Title: Equus caballus SSPN, sarcospan

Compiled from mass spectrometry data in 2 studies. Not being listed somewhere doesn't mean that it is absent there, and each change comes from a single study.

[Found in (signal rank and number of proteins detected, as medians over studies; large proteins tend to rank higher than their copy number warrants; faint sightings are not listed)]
deep digital flexor tendon: #2100 of 3900 (1 study)
superficial digital flexor tendon: #2300 of 4600 (1 study)
left ventricle: #2300 of 4500 (1 study)
right atrium: #2500 of 4800 (1 study)
right ventricle: #2600 of 4600 (1 study)
left atrium: #2900 of 4500 (1 study)